## Effect of inosine on polar metabolites of folate-depleted mouse MEL erythroleukemia cells

Mouse erythroleukemia (MEL) cells were grown in RPMI with a limiting 100 nM folic acid and given 100 µM inosine or vehicle before polar metabolites were measured by targeted HILIC LC-MS. Folate shortage slows de novo purine synthesis, which needs folate-bound formyl groups. Inosine supplies purines through salvage: it is cleaved to hypoxanthine, which HPRT converts to IMP using PRPP.

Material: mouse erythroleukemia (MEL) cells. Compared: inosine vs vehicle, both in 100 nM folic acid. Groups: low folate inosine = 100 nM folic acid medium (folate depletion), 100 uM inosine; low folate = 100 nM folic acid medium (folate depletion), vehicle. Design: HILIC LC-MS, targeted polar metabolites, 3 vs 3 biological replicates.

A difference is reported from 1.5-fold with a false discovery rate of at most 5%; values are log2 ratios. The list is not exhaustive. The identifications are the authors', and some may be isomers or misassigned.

Of 89 compounds compared, 15 were higher and 15 lower in “low folate inosine” than in “low folate”.

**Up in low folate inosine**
Hypoxanthine: +7.4
Xanthine: +2.9
Nicotinamide: +2.1
Sedoheptulose 7-phosphate: +1.8
CAR 2:0: +1.3
Malonyl-CoA: +1.3
dATP: +1.2
Dihydroxyacetone phosphate: +1.2
Fructose 6-phosphate or Glucose 1-phosphate: +1.0
Fructose 1,6-bisphosphate: +0.9
Glycine: +0.9
N-Acetylmethionine: +0.9
Xanthosine: +0.8
N-Acetylphenylalanine: +0.8
Glycerophosphocholine: +0.6

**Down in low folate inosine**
PRPP: -3.8
Ribose 1-phosphate: -3.1
dCTP: -2.4
UTP: -1.4
UDP: -1.1
CTP: -1.1
2,3-Bisphosphoglyceric acid: -0.9
CDP-choline: -0.8
CAR 3:0: -0.8
Lysine: -0.8
CAR 5:0: -0.7
IMP: -0.7
Phosphoenolpyruvic acid: -0.6
Phosphoethanolamine: -0.6

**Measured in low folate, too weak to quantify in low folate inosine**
Glycineamide ribonucleotide: 3/3 replicates

In folate-limited cells, inosine raises hypoxanthine and xanthine sharply and lowers PRPP and ribose 1-phosphate, a pattern expected from nucleoside breakdown and PRPP-consuming salvage. Glycineamide ribonucleotide was not detected and IMP is modestly lower, suggesting that de novo purine synthesis is suppressed. Pyrimidine nucleotides, including dCTP, UTP and CTP, also decrease.